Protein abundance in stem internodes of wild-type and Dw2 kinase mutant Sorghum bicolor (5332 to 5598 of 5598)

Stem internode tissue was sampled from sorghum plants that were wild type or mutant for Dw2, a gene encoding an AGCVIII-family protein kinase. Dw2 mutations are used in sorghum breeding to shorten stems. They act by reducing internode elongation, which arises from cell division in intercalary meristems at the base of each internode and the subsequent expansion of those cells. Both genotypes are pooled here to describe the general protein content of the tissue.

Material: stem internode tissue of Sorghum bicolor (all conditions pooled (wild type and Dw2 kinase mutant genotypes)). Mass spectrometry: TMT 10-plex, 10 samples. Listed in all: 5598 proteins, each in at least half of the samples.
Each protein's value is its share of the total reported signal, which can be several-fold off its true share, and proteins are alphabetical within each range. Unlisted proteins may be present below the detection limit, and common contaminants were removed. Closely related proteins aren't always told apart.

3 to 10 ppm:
- Sobic.001G015200.1 Arabidopsis Nucleic acid-binding proteins superfamily Rice S1 RNA binding domain containing protein, expressed
- Sobic.001G041400.1 Arabidopsis HIT zinc finger
- Sobic.001G069200.1 Arabidopsis Rice expressed protein
- Sobic.001G072500.7 Arabidopsis THO2 Rice expressed protein
- Sobic.001G082100.1 Arabidopsis TIP41-like family protein Rice TIP41, putative, expressed
- Sobic.001G105700.2 Arabidopsis GTP-binding protein, HflX Rice GTPase of unknown function domain containing protein, putative, expressed
- Sobic.001G107600.3 Arabidopsis debranching enzyme 1 Rice
- Sobic.001G109700.1 Arabidopsis chromatin remodeling 1 Rice SNF2 family N-terminal domain containing protein, expressed
- Sobic.001G112500.1 Arabidopsis homeobox protein 33 Rice ZF-HD protein dimerisation region containing protein, expressed
- Sobic.001G137000.1 Arabidopsis Golgi-body localisation protein domain
- Sobic.001G169000.2 Arabidopsis Rice expressed protein
- Sobic.001G171900.1 Arabidopsis PLC-like phosphodiesterases superfamily protein Rice glycerophosphoryl diester phosphodiesterase family protein, putative, expressed
- Sobic.001G191700.1 Arabidopsis embryo defective 2016 Rice expressed protein
- Sobic.001G203000.1 Arabidopsis Tetratricopeptide repeat (TPR)-like superfamily protein Rice thylakoid lumenal protein, putative, expressed
- Sobic.001G281400.1 Arabidopsis Rice expressed protein
- Sobic.001G286500.2 Arabidopsis ARM repeat superfamily protein Rice expressed protein
- Sobic.001G303200.1 Arabidopsis Flavin-binding monooxygenase family protein Rice flavin-containing monooxygenase family protein, putative, expressed
- Sobic.001G304700.2 Arabidopsis Methylenetetrahydrofolate reductase family protein Rice proline oxidase, mitochondrial precursor, putative, expressed
- Sobic.001G310200.1 Arabidopsis glutathione S-transferase phi 8 Rice glutathione S-transferase, putative, expressed
- Sobic.001G321200.1 Arabidopsis ARM repeat superfamily protein Rice armadillo, putative, expressed
- Sobic.001G338400.1 Arabidopsis galacturonosyltransferase 11 Rice glycosyl transferase 8 domain containing protein, putative, expressed
- Sobic.001G365900.1 Arabidopsis Tudor/PWWP/MBT domain-containing protein Rice PWWP domain containing protein, expressed
- Sobic.001G370900.2 Arabidopsis INO80 ortholog Rice SNF2 family N-terminal domain containing protein, expressed
- Sobic.001G384500.1 Arabidopsis Leucine-rich repeat protein kinase family protein Rice leucine-rich repeat family protein, putative, expressed
- Sobic.001G402600.2 Arabidopsis Rice expressed protein
- Sobic.001G408200.6 Arabidopsis SNF1 kinase homolog 10 Rice CAMK_KIN1/SNF1/Nim1_like_AMPKh.4 - CAMK includes calcium/calmodulin depedent protein kinases, expressed
- Sobic.001G411300.1 Arabidopsis Ribosomal protein L10 family protein Rice ribosomal protein L10, putative, expressed
- Sobic.001G441600.1 Arabidopsis Protein of unknown function (DUF1423) Rice potyvirus VPg interacting protein, putative, expressed
- Sobic.001G441700.1 Arabidopsis xyloglucan endotransglucosylase/hydrolase 28 Rice glycosyl hydrolases family 16, putative, expressed
- Sobic.001G467200.2 Arabidopsis no pollen germination related 1 Rice NPGR1, putative, expressed
- Sobic.001G498600.4 Arabidopsis Polynucleotidyl transferase, ribonuclease H fold protein with HRDC domain Rice 3-5 exonuclease family protein, putative, expressed
- Sobic.001G500800.4 Arabidopsis AMP-dependent synthetase and ligase family protein Rice 4-coumarate--CoA ligase-like 7, putative, expressed
- Sobic.001G510300.1 Arabidopsis cytochrome P450, family 96, subfamily A, polypeptide 10 Rice cytochrome P450 protein, putative, expressed
- Sobic.001G532300.2 Arabidopsis alpha/beta-Hydrolases superfamily protein Rice hydrolase, alpha/beta fold family protein, putative, expressed
- Sobic.001G537300.1 Arabidopsis Homeobox-leucine zipper family protein / lipid-binding START domain-containing protein Rice START domain containing protein, expressed
- Sobic.002G032900.3 Arabidopsis D-isomer specific 2-hydroxyacid dehydrogenase family protein Rice erythronate-4-phosphate dehydrogenase domain containing protein, expressed
- Sobic.002G036000.4 Arabidopsis Aldolase-type TIM barrel family protein Rice hydroxyacid oxidase 1, putative, expressed
- Sobic.002G040800.1 Arabidopsis calcium dependent protein kinase 1 Rice CAMK_CAMK_like.31 - CAMK includes calcium/calmodulin depedent protein kinases, expressed
- Sobic.002G047500.1 Arabidopsis UTP:galactose-1-phosphate uridylyltransferases
- Sobic.002G090800.2 Arabidopsis Protein of unknown function (DUF789) Rice expressed protein
- Sobic.002G092600.3 Arabidopsis Late embryogenesis abundant (LEA) hydroxyproline-rich glycoprotein family Rice harpin-induced protein 1 domain containing protein, expressed
- Sobic.002G109400.1
- Sobic.002G133300.1 Arabidopsis ENTH/VHS family protein Rice ZOS9-20 - C2H2 zinc finger protein, expressed
- Sobic.002G139100.1 Arabidopsis alpha/beta-Hydrolases superfamily protein Rice lipase, putative, expressed
- Sobic.002G139700.1 Arabidopsis C-CAP/cofactor C-like domain-containing protein Rice tubulin binding cofactor C, putative, expressed
- Sobic.002G167100.1 Arabidopsis Phosphatidate cytidylyltransferase family protein Rice phosphatidate cytidylyltransferase, putative, expressed
- Sobic.002G175100.1 Arabidopsis Zinc-binding ribosomal protein family protein Rice 60S ribosomal protein L44, putative, expressed
- Sobic.002G192101.1 Arabidopsis RING/U-box superfamily protein with ARM repeat domain Rice armadillo/beta-catenin repeat family protein, putative, expressed
- Sobic.002G211800.2 Arabidopsis ARID/BRIGHT DNA-binding domain-containing protein Rice AT-rich interaction region, putative, expressed
- Sobic.002G231600.1 Arabidopsis glutathione S-transferase tau 7 Rice glutathione S-transferase, putative, expressed
- Sobic.002G276100.1 Arabidopsis lon protease 2 Rice OsLonP4 - Putative Lon protease homologue, expressed
- Sobic.002G286200.1 Arabidopsis Protein of unknown function (DUF630 and DUF632) Rice DUF630/DUF632 domains containing protein, putative, expressed
- Sobic.002G309800.2 Arabidopsis casein kinase II beta subunit 4 Rice casein kinase II subunit beta-4, putative, expressed
- Sobic.002G312300.1 Arabidopsis squamosa promoter binding protein-like 4 Rice OsSPL13 - SBP-box gene family member, expressed
- Sobic.002G339800.2 Arabidopsis HSI2-like 1 Rice B3 DNA binding domain containing protein, putative, expressed
- Sobic.002G350300.5
- Sobic.002G358600.1 Arabidopsis ARM repeat superfamily protein Rice spotted leaf 11, putative, expressed
- Sobic.002G374650.2 Arabidopsis Aldolase-type TIM barrel family protein Rice hydroxyacid oxidase 1, putative, expressed
- Sobic.002G384200.2 Arabidopsis Rice expressed protein
- Sobic.002G405600.1 Arabidopsis dehydration-induced protein (ERD15) Rice early response to dehydration 15, putative, expressed
- Sobic.002G407700.1 Arabidopsis NAD(P)-binding Rossmann-fold superfamily protein Rice sex determination protein tasselseed-2, putative, expressed
- Sobic.002G424900.1 Arabidopsis RINT-1 / TIP-1 family Rice MAG2, putative, expressed
- Sobic.002G430700.1 Arabidopsis Nucleotide-diphospho-sugar transferases superfamily protein Rice glycosyltransferase family 43 protein, putative, expressed
- Sobic.003G004600.1 Arabidopsis WPP domain-interacting protein 1 Rice expressed protein
- Sobic.003G007200.1 Arabidopsis tonoplast intrinsic protein 4
- Sobic.003G022200.1 Arabidopsis Protein of unknown function, DUF538 Rice DUF538 domain containing protein, putative, expressed
- Sobic.003G047300.1 Arabidopsis Phototropic-responsive NPH3 family protein Rice phototropic-responsive NPH3 family protein, putative, expressed
- Sobic.003G053400.1 Arabidopsis alpha/beta-Hydrolases superfamily protein Rice hydrolase, alpha/beta fold family protein, putative, expressed
- Sobic.003G098900.1 Arabidopsis temperature sensing protein-related Rice
- Sobic.003G103701.12 Arabidopsis ataxia-telangiectasia mutated Rice phosphatidylinositol 3- and 4-kinase family protein, expressed
- Sobic.003G109100.1 Arabidopsis dihydrosphingosine phosphate lyase Rice decarboxylase, putative, expressed
- Sobic.003G114500.1 Arabidopsis Zinc knuckle (CCHC-type) family protein Rice zinc knuckle family protein, putative, expressed
- Sobic.003G127600.1 Arabidopsis ubiquitin-conjugating enzyme19 Rice ubiquitin-conjugating enzyme, putative, expressed
- Sobic.003G131200.6 Arabidopsis aminophospholipid ATPase 1 Rice phospholipid-transporting ATPase, putative, expressed
- Sobic.003G136200.1 Arabidopsis germin-like protein 5 Rice Cupin domain containing protein, expressed
- Sobic.003G194800.4 Arabidopsis Calcium-binding EF hand family protein Rice EF hand family protein, putative, expressed
- Sobic.003G202100.1 Arabidopsis Protein of unknown function (DUF185) Rice Uncharacterized ACR, COG1565 containing protein, putative, expressed
- Sobic.003G224700.3 Arabidopsis glycosyl transferase family 1 protein Rice glycosyltransferase family protein 1, putative, expressed
- Sobic.003G248100.4 Arabidopsis MAP kinase 20 Rice CGMC_MAPKCMGC_2.6 - CGMC includes CDA, MAPK, GSK3, and CLKC kinases, expressed
- Sobic.003G273300.1 Arabidopsis Homeodomain-like/winged-helix DNA-binding family protein Rice single myb histone, putative, expressed
- Sobic.003G275700.2 Arabidopsis myosin XI A Rice myosin head family protein, expressed
- Sobic.003G279500.2 Arabidopsis serine acetyltransferase 1
- Sobic.003G293300.1 Arabidopsis Rice nucleoporin, putative, expressed
- Sobic.003G295800.1 Arabidopsis Ribosomal protein L13 family protein Rice ribosomal protein L13, putative, expressed
- Sobic.003G298400.1 Arabidopsis Nuclear transport factor 2 (NTF2) family protein Rice expressed protein
- Sobic.003G308500.1 Arabidopsis helicase in vascular tissue and tapetum Rice HVT1, putative, expressed
- Sobic.003G311900.1 Arabidopsis Protein kinase family protein Rice CK1_CaseinKinase_1a.3 - CK1 includes the casein kinase 1 kinases, expressed
- Sobic.003G316700.2 Arabidopsis Transducin/WD40 repeat-like superfamily protein Rice katanin p80 WD40 repeat-containing subunit B1 homolog 1, putative, expressed
- Sobic.003G317700.1 Arabidopsis cyclic nucleotide-gated cation channel 4 Rice cyclic nucleotide-gated ion channel 2, putative, expressed
- Sobic.003G336800.1 Arabidopsis Rice transposon protein, putative, unclassified, expressed
- Sobic.003G342800.1 Arabidopsis ankyrin-like1 Rice ankyrin homolog precursor, putative, expressed
- Sobic.003G352500.2 Arabidopsis Ribonuclease II/R family protein Rice ribonuclease protein, putative, expressed
- Sobic.003G362900.1 Arabidopsis TBP-associated factor 12 Rice Transcription initiation factor TFIID subunit A containing protein, expressed
- Sobic.003G370100.1 Arabidopsis Protein kinase superfamily protein Rice CAMK_CAMK_like.11 - CAMK includes calcium/calmodulin depedent protein kinases, expressed
- Sobic.003G394100.1 Arabidopsis Nucleotide-diphospho-sugar transferases superfamily protein Rice expressed protein
- Sobic.003G394300.2 Arabidopsis tetratricopeptide repeat (TPR)-containing protein Rice tetratricopeptide repeat domain containing protein, expressed
- Sobic.003G404200.1 Arabidopsis Rice expressed protein
- Sobic.003G411400.2 Arabidopsis SU(VAR)3-9 homolog 4 Rice histone-lysine N-methyltransferase, putative, expressed
- Sobic.003G425100.2 Arabidopsis plastid transcriptionally active 9 Rice retrotransposon, putative, centromere-specific, expressed
- Sobic.003G444300.6 Arabidopsis Rice expressed protein
- Sobic.004G001600.1 Arabidopsis ATP binding microtubule motor family protein Rice kinesin motor domain containing protein, putative, expressed
- Sobic.004G021200.1 Arabidopsis Rice expressed protein
- Sobic.004G028100.1 Arabidopsis Rice expressed protein
- Sobic.004G031400.1 Arabidopsis receptor-like kinase in in flowers 3 Rice protein kinase domain containing protein, expressed
- Sobic.004G034900.1 Arabidopsis histone acetyltransferase of the CBP family 12 Rice histone acetyltransferase HAC1, putative, expressed
- Sobic.004G051200.1 Arabidopsis binding Rice WD domain containing protein, putative, expressed
- Sobic.004G065000.1 Arabidopsis Rice expressed protein
- Sobic.004G074000.2 Arabidopsis lycopene cyclase Rice lycopene beta cyclase, chloroplast precursor, putative, expressed
- Sobic.004G074200.3 Arabidopsis alpha/beta-Hydrolases superfamily protein Rice abhydrolase domain-containing protein FAM108C1, putative, expressed
- Sobic.004G077600.1 Arabidopsis switch subunit 3 Rice SWIRM domain containing protein, expressed
- Sobic.004G095400.1 Arabidopsis Calcium-binding EF hand family protein Rice calcium-binding EF hand family protein, putative, expressed
- Sobic.004G124700.1 Arabidopsis cytochrome c biogenesis protein family Rice cytochrome c-type biogenesis protein ccmH precursor, putative, expressed
- Sobic.004G129300.5 Arabidopsis MRG family protein Rice chromatin modification-related protein EAF3, putative, expressed
- Sobic.004G160800.1 Arabidopsis inositol polyphosphate kinase 2 beta Rice inositol hexaphosphate kinase, putative, expressed
- Sobic.004G177300.1 Arabidopsis SPla/RYanodine receptor (SPRY) domain-containing protein Rice SPRY-domain containing protein, putative, expressed
- Sobic.004G180500.1 Arabidopsis 12-oxophytodienoate reductase 2 Rice 12-oxophytodienoate reductase, putative, expressed
- Sobic.004G197400.1 Arabidopsis chromomethylase 3 Rice expressed protein
- Sobic.004G204200.1 Arabidopsis embryo defective 2423 Rice EMB2423, putative, expressed
- Sobic.004G208900.1 Arabidopsis LUC7 related protein Rice RNA-binding protein Luc7-like, putative, expressed
- Sobic.004G218500.9 Arabidopsis embryo sac development arrest 6 Rice expressed protein
- Sobic.004G241400.1 Arabidopsis Rice DCN1-like protein 2, putative, expressed
- Sobic.004G250500.1 Arabidopsis Fcf2 pre-rRNA processing protein Rice expressed protein
- Sobic.004G330700.1 Arabidopsis Polynucleotidyl transferase, ribonuclease H-like superfamily protein Rice CAF1 family ribonuclease containing protein, putative, expressed
- Sobic.004G344100.1 Arabidopsis GDSL-like Lipase/Acylhydrolase superfamily protein Rice GDSL-like lipase/acylhydrolase, putative, expressed
- Sobic.005G005600.2 Arabidopsis prenylated RAB acceptor 1.B4 Rice prenylated rab acceptor, putative, expressed
- Sobic.005G008800.4 Arabidopsis HEAT repeat
- Sobic.005G045300.6 Arabidopsis Phox-associated domain
- Sobic.005G058800.1 Arabidopsis cytosolic invertase 2 Rice plant neutral invertase domain containing protein, expressed
- Sobic.005G072200.1 Arabidopsis alpha/beta-Hydrolases superfamily protein Rice lipase, putative, expressed
- Sobic.005G101900.1 Arabidopsis O-methyltransferase family protein Rice O-methyltransferase, putative, expressed
- Sobic.005G121700.1 Arabidopsis PHD finger protein Rice expressed protein
- Sobic.005G138300.1 Arabidopsis retinoblastoma-related 1 Rice retinoblastoma-related protein-like, putative, expressed
- Sobic.005G204100.3 Arabidopsis Galactose oxidase/kelch repeat superfamily protein Rice kelch repeat protein, putative, expressed
- Sobic.006G017100.2 Arabidopsis Ribosomal L18p/L5e family protein Rice ribosomal L18p/L5e family protein, putative, expressed
- Sobic.006G036300.1 Arabidopsis flowering promoting factor 1 Rice flowering promoting factor-like 1, putative, expressed
- Sobic.006G051000.5 Arabidopsis DNA primase, large subunit family Rice POLA3 - Putative DNA polymerase alpha complex subunit, expressed
- Sobic.006G073200.2 Arabidopsis OTU-like cysteine protease family protein Rice OTU-like cysteine protease family protein, putative, expressed
- Sobic.006G086600.2 Arabidopsis IKI3 family protein Rice IKI3 family protein, expressed
- Sobic.006G106400.1 Arabidopsis Trypsin family protein with PDZ domain Rice OsDegp5 - Putative Deg protease homologue, expressed
- Sobic.006G111600.1 Arabidopsis cell division protein ftsH, putative Rice cell division protease ftsH homolog 4, putative, expressed
- Sobic.006G121300.1 Arabidopsis SWITCH/sucrose nonfermenting 3A Rice SWIRM domain containing protein, expressed
- Sobic.006G141000.3 Arabidopsis Transducin/WD40 repeat-like superfamily protein Rice WD domain, G-beta repeat domain containing protein, expressed
- Sobic.006G162800.2 Arabidopsis GATA transcription factor 4 Rice expressed protein
- Sobic.006G183600.1 Arabidopsis IQ-domain 22 Rice IQ calmodulin-binding motif family protein, putative, expressed
- Sobic.006G192800.1 Arabidopsis multiple chloroplast division site 1 Rice expressed protein
- Sobic.006G203300.1 Arabidopsis GPCR-type G protein 1 Rice GPR89A, putative, expressed
- Sobic.006G211900.1 Arabidopsis cinnamyl alcohol dehydrogenase 9 Rice dehydrogenase, putative, expressed
- Sobic.006G219500.3 Arabidopsis Remorin family protein Rice remorin family protein, putative, expressed
- Sobic.006G231900.1 Arabidopsis Rice SPRY-domain containing protein, putative, expressed
- Sobic.006G237100.1 Arabidopsis Amidase family protein Rice amidase, putative, expressed
- Sobic.006G242500.2 Arabidopsis homolog of yeast CDT1 B homolog of yeast CDT1 B Rice CDT1B - Putative DNA replication initiation protein, expressed
- Sobic.006G246900.1 Arabidopsis Rice expressed protein
- Sobic.006G261550.1 Arabidopsis Rice
- Sobic.006G263900.1
- Sobic.007G042400.2 Arabidopsis ARM repeat superfamily protein Rice HEAT repeat family protein, putative, expressed
- Sobic.007G056600.1 Arabidopsis Rice expressed protein
- Sobic.007G123600.1 Arabidopsis tRNA modification GTPase, putative Rice GTPase of unknown function domain containing protein, putative, expressed
- Sobic.007G136600.1 Arabidopsis Arabinanase/levansucrase/invertase Rice SET domain-containing protein, putative, expressed
- Sobic.007G145200.2 Arabidopsis alpha/beta-Hydrolases superfamily protein Rice serine esterase family protein, putative, expressed
- Sobic.007G198300.2 Arabidopsis Endonuclease/exonuclease/phosphatase family protein Rice endonuclease/exonuclease/phosphatase family domain containing protein, expressed
- Sobic.008G003700.1 Arabidopsis Clathrin, heavy chain Rice clathrin heavy chain, putative, expressed
- Sobic.008G005300.2 Arabidopsis Tyrosine transaminase family protein Rice aminotransferase, classes I and II, domain containing protein, expressed
- Sobic.008G016700.1 Arabidopsis Rice expressed protein
- Sobic.008G058200.3 Arabidopsis Pectin lyase-like superfamily protein Rice pectate lyase family protein, expressed
- Sobic.008G119400.1 Arabidopsis rapid alkalinization factor 1 Rice RALFL4 - Rapid ALkalinization Factor RALF family protein precursor, expressed
- Sobic.008G130100.1 Arabidopsis PAS domain-containing protein tyrosine kinase family protein Rice protein kinase family protein, putative, expressed
- Sobic.008G132300.2 Arabidopsis HCO3- transporter family Rice boron transporter protein, putative, expressed
- Sobic.009G004600.1 Arabidopsis transcription initiation factor IIA gamma chain / TFIIA-gamma (TFIIA-S) Rice transcription initiation factor IIA gamma chain, putative, expressed
- Sobic.009G037600.2 Arabidopsis tRNA/rRNA methyltransferase (SpoU) family protein Rice RNA methyltransferase, TrmH family protein, putative, expressed
- Sobic.009G045600.1 Arabidopsis Heavy metal transport/detoxification superfamily protein Rice pro-resilin precursor, putative, expressed
- Sobic.009G081500.2 Arabidopsis Per1-like family protein Rice per1-like family protein, putative, expressed
- Sobic.009G105800.1 Arabidopsis SMAD/FHA domain-containing protein Rice transposon protein, putative, CACTA, En/Spm sub-class, expressed
- Sobic.009G114500.1 Arabidopsis thiamin pyrophosphokinase1 Rice thiamin pyrophosphokinase 1, putative, expressed
- Sobic.009G129400.1 Arabidopsis P-loop containing nucleoside triphosphate hydrolases superfamily protein Rice kinesin motor domain containing protein, putative, expressed
- Sobic.009G130400.1 Arabidopsis DNA-directed RNA polymerase II Rice DNA-directed RNA polymerase II subunit RPB7, putative, expressed
- Sobic.009G184000.1 Arabidopsis metacaspase 5 Rice ICE-like protease p20 domain containing protein, putative, expressed
- Sobic.009G194000.5 Arabidopsis Alg9-like mannosyltransferase family Rice Alg9-like mannosyltransferase protein, putative, expressed
- Sobic.009G228600.1 Arabidopsis cytochrome c oxidase 19-2 Rice CHCH domain containing protein, expressed
- Sobic.009G257900.1 Arabidopsis Rice expressed protein
- Sobic.010G007200.1 Arabidopsis Haloacid dehalogenase-like hydrolase (HAD) superfamily protein Rice phosphoglycolate phosphatase, plasmid, putative, expressed
- Sobic.010G012200.1 Arabidopsis P-loop containing nucleoside triphosphate hydrolases superfamily protein Rice
- Sobic.010G022500.1 Arabidopsis Glycosyl hydrolase superfamily protein Rice glycosyl hydrolases family 17, putative, expressed
- Sobic.010G025850.4 Arabidopsis glycine-rich protein Rice expressed protein
- Sobic.010G059500.2 Arabidopsis RNA helicase family protein Rice ATP-dependent RNA helicase, putative, expressed
- Sobic.010G085800.1 Arabidopsis Cupredoxin superfamily protein Rice plastocyanin-like domain containing protein, putative, expressed
- Sobic.010G103900.1 Arabidopsis mitochondrial ribosomal protein L51/S25/CI-B8 family protein Rice ribosomal protein L51, putative, expressed
- Sobic.010G105800.1 Arabidopsis alpha/beta-Hydrolases superfamily protein Rice calmodulin-binding heat-shock protein, putative, expressed
- Sobic.010G114400.1 Arabidopsis TRICHOME BIREFRINGENCE-LIKE 21 Rice expressed protein
- Sobic.010G139000.2 Arabidopsis SWAP (Suppressor-of-White-APricot)/surp domain-containing protein Rice surp module family protein, putative, expressed
- Sobic.010G147833.2 Arabidopsis Transducin/WD40 repeat-like superfamily protein Rice transducin family protein, putative, expressed
- Sobic.010G193900.1 Arabidopsis protein N-terminal asparagine amidohydrolase family protein Rice N-terminal asparagine amidohydrolase, putative, expressed
- Sobic.010G210700.1 Arabidopsis NAD(P)-binding Rossmann-fold superfamily protein Rice NAD dependent epimerase/dehydratase family protein, putative, expressed
- Sobic.010G218300.2 Arabidopsis Core-2/I-branching beta-1,6-N-acetylglucosaminyltransferase family protein Rice DNA binding protein, putative, expressed
- Sobic.010G246200.1 Arabidopsis non-intrinsic ABC protein 3 Rice ABC transporter, ATP-binding protein, putative, expressed
- Sobic.010G256600.2 Arabidopsis Glycosyltransferase family 61 protein Rice glycosyltransferase, putative, expressed
- Sobic.010G261400.1 Arabidopsis Rice expressed protein

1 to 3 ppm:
- Sobic.001G128100.3 Arabidopsis Late embryogenesis abundant (LEA) hydroxyproline-rich glycoprotein family Rice expressed protein
- Sobic.001G145500.1 Arabidopsis SNARE-like superfamily protein Rice trafficking protein particle complex subunit 1, putative, expressed
- Sobic.001G285300.2 Arabidopsis Rice expressed protein
- Sobic.001G316200.2 Arabidopsis NAD(P)-binding Rossmann-fold superfamily protein Rice erythronate-4-phosphate dehydrogenase, putative, expressed
- Sobic.001G324900.1 Arabidopsis Uncharacterized conserved protein (DUF2215) Rice proline-rich family protein, putative, expressed
- Sobic.001G395800.1 Arabidopsis Calcium-dependent phosphotriesterase superfamily protein Rice SMP-30/Gluconolaconase/LRE domain protein, putative, expressed
- Sobic.001G404000.1 Arabidopsis O-Glycosyl hydrolases family 17 protein Rice glucan endo-1,3-beta-glucosidase 9 precursor, putative, expressed
- Sobic.002G002500.1 Arabidopsis tobamovirus multiplication 1 Rice tobamovirus multiplication protein, putative, expressed
- Sobic.002G004100.2 Arabidopsis kinesin 5 Rice kinesin motor domain containing protein, putative, expressed
- Sobic.002G130900.1 Arabidopsis DHHC-type zinc finger family protein Rice zinc finger family protein, putative, expressed
- Sobic.002G143000.1 Arabidopsis ubiquitin family protein Rice ubiquitin family protein, putative, expressed
- Sobic.002G183300.1 Arabidopsis P-loop containing nucleoside triphosphate hydrolases superfamily protein Rice GTP binding protein, putative, expressed
- Sobic.002G187200.1 Arabidopsis TRICHOME BIREFRINGENCE-LIKE 27 Rice expressed protein
- Sobic.002G230800.1 Arabidopsis Rice expressed protein
- Sobic.002G339300.1 Arabidopsis myosin 2 Rice myosin-Vb, putative, expressed
- Sobic.002G339900.1 Arabidopsis Protein of unknown function (DUF761) Rice fiber expressed protein, putative, expressed
- Sobic.002G342800.1 Arabidopsis GRAS family transcription factor Rice GRAS family transcription factor domain containing protein, expressed
- Sobic.002G356600.2 Arabidopsis ZCW7 Rice ZCW7, putative, expressed
- Sobic.002G379800.1 Arabidopsis alpha/beta-Hydrolases superfamily protein Rice hydrolase protein, putative, expressed
- Sobic.002G405000.1 Arabidopsis UDP-Glycosyltransferase superfamily protein Rice cis-zeatin O-glucosyltransferase, putative, expressed
- Sobic.002G430200.2 Arabidopsis PSF2 Rice PSF2 - Putative GINS complex subunit, expressed
- Sobic.003G095200.1 Arabidopsis Glycosyltransferase family 61 protein Rice glycosyltransferase protein, putative, expressed
- Sobic.003G167900.3 Arabidopsis 2-oxoglutarate (2OG) and Fe(II)-dependent oxygenase superfamily protein Rice oxidoreductase, 2OG-Fe oxygenase family protein, putative, expressed
- Sobic.003G308700.1 Arabidopsis NPR1-like protein 3 Rice BTBA2 - Bric-a-Brac,Tramtrack, Broad Complex BTB domain with Ankyrin repeat region, expressed
- Sobic.003G313400.2 Arabidopsis Protein of unknown function, DUF593 Rice expressed protein
- Sobic.003G362600.1 Arabidopsis Transducin/WD40 repeat-like superfamily protein Rice AT hook motif family protein, expressed
- Sobic.003G368700.1 Arabidopsis like COV 2 Rice COV1, putative, expressed
- Sobic.003G383300.2 Arabidopsis RNA polymerase III RPC4 Rice RNA polymerase III RPC4 domain containing protein, expressed
- Sobic.003G392000.1 Arabidopsis Nucleic acid-binding, OB-fold-like protein Rice PDE312/PTAC10, putative, expressed
- Sobic.003G412000.1 Arabidopsis eukaryotic initiation factor 3 gamma subunit family protein Rice tRNA methyltransferase, putative, expressed
- Sobic.003G425300.1
- Sobic.004G026400.1 Arabidopsis Rice expressed protein
- Sobic.004G106700.1 Arabidopsis peroxin 7 Rice WD domain, G-beta repeat domain containing protein, expressed
- Sobic.004G135200.6 Arabidopsis Zinc-finger domain of monoamine-oxidase A repressor R1 protein Rice expressed protein
- Sobic.004G343800.1 Arabidopsis C2 calcium/lipid-binding plant phosphoribosyltransferase family protein Rice anthranilate phosphoribosyltransferase, putative, expressed
- Sobic.004G355800.1 Arabidopsis RING/FYVE/PHD zinc finger superfamily protein Rice expressed protein
- Sobic.005G017100.1 Arabidopsis Tetratricopeptide repeat (TPR)-like superfamily protein Rice pentatricopeptide, putative, expressed
- Sobic.005G213500.1 Arabidopsis 2-oxoglutarate (2OG) and Fe(II)-dependent oxygenase superfamily protein Rice leucoanthocyanidin dioxygenase, putative, expressed
- Sobic.006G028300.1
- Sobic.006G036100.2 Arabidopsis Tetratricopeptide repeat (TPR)-like superfamily protein Rice expressed protein
- Sobic.006G067500.1 Arabidopsis Calcineurin-like metallo-phosphoesterase superfamily protein Rice Ser/Thr protein phosphatase family protein, putative, expressed
- Sobic.006G088200.2 Arabidopsis Smg-4/UPF3 family protein Rice nonsense-mediated decay UPF3, putative, expressed
- Sobic.006G163600.2 Arabidopsis Duplicated homeodomain-like superfamily protein Rice expressed protein
- Sobic.006G235650.1 Arabidopsis FAR1-related sequence 5 Rice transposon protein, putative, unclassified, expressed
- Sobic.006G266300.2 Arabidopsis Protein of unknown function (DUF761) Rice expressed protein
- Sobic.007G005500.2 Arabidopsis evolutionarily conserved C-terminal region 7 Rice ECT protein, putative, expressed
- Sobic.007G027200.1 Arabidopsis UDP-glucosyl transferase 88A1 Rice anthocyanidin 3-O-glucosyltransferase, putative, expressed
- Sobic.007G075900.4 Arabidopsis SKP1-like 21 Rice SKP1, putative, expressed
- Sobic.008G018900.1 Arabidopsis ENTH/VHS family protein Rice protein of unknown function, DUF618 domain containing protein, expressed
- Sobic.008G123400.1 Arabidopsis binding Rice HEAT repeat family protein, putative, expressed
- Sobic.008G129700.1 Arabidopsis HIT zinc finger
- Sobic.009G003700.1 Arabidopsis Stabilizer of iron transporter SufD / Polynucleotidyl transferase Rice PINHEAD, putative, expressed
- Sobic.009G056800.1 Arabidopsis Rice growth inhibition and differentiation-related protein 88, putative, expressed
- Sobic.009G089700.1 Arabidopsis RAB GTPase homolog A2B Rice ras-related protein, putative, expressed
- Sobic.009G107400.1 Arabidopsis NAD+ transporter 1 Rice mitochondrial carrier protein, putative, expressed
- Sobic.009G157200.1 Arabidopsis RNI-like superfamily protein Rice OsFBL23 - F-box domain and LRR containing protein, expressed
- Sobic.009G222900.1 Arabidopsis Ribosomal L18p/L5e family protein Rice ribosomal protein, putative, expressed
- Sobic.009G253800.1 Arabidopsis Eukaryotic aspartyl protease family protein Rice aspartic proteinase, putative, expressed
- Sobic.009G256700.1 Arabidopsis Rice
- Sobic.010G002800.2 Arabidopsis Terpenoid synthases superfamily protein Rice AGAP000326-PA, putative, expressed
- Sobic.010G016400.1 Arabidopsis peroxin 11c Rice peroxisomal biogenesis factor 11, putative, expressed
- Sobic.010G050700.1 Arabidopsis U-box domain-containing protein kinase family protein Rice protein kinase, putative, expressed
- Sobic.010G094700.4 Arabidopsis aberrant lateral root formation 4 Rice aberrant root formation protein 4, putative, expressed
- Sobic.010G225100.1 Arabidopsis Protein of unknown function (DUF640) Rice DUF640 domain containing protein, putative, expressed
- Sobic.010G276800.1 Arabidopsis LRR and NB-ARC domains-containing disease resistance protein Rice pollen signalling protein with adenylyl cyclase activity, putative, expressed
- Sobic.010G279900.1 Arabidopsis Acyl-CoA N-acyltransferase with RING/FYVE/PHD-type zinc finger domain Rice PHD-finger domain containing protein, expressed
- Sobic.K031800.7 Arabidopsis Inositol monophosphatase family protein Rice inositol-1-monophosphatase, putative, expressed

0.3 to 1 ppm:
- Sobic.003G222900.1 Arabidopsis FTSH protease 11 Rice OsFtsH9 FtsH protease, homologue of AtFtsH11, expressed
- Sobic.009G024000.1 Arabidopsis Rice nuclear factor related to kappa-B-binding protein, related, putative, expressed

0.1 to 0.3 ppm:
- Sobic.001G151900.2 Arabidopsis Protein of unknown function, DUF593 Rice DUF593 domain containing protein, expressed
- Sobic.002G005400.2 Arabidopsis Disease resistance-responsive (dirigent-like protein) family protein Rice dirigent, putative, expressed